== Rv2556c – UPF0047 protein Rv2556c, Mycobacterium tuberculosis ==

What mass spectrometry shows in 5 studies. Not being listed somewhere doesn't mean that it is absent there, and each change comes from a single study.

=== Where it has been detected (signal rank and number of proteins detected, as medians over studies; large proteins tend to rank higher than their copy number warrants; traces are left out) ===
  cultured cells [no. 1100 of 2300 (4 studies, 520 to 1300)]

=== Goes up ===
  acid stress pH 4.5 vs pH 6.5 — cell lysate of Mycobacterium tuberculosis clinical isolate S169 cultures — 1.7-fold (n=3)

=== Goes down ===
  acid stress pH 4.5 vs pH 6.5 — culture filtrate of Mycobacterium tuberculosis clinical isolate S169 cultures — 3.5-fold (n=3)